Title: CTHT_0028980 (Translation initiation factor eIF2B subunit delta) in Chaetomium thermophilum

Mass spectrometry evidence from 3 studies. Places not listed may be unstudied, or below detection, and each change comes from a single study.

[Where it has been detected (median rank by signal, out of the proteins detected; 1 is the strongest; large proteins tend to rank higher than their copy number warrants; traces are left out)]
- cultured cells [no. 540 of 5000 (1 study)]
- mycelium [no. 1100 of 3700 (1 study)]

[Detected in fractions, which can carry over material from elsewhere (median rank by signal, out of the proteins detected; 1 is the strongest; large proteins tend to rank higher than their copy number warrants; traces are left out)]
- cultured cells, high-molecular-weight SEC fractions [no. 300 of 3000 (1 study)]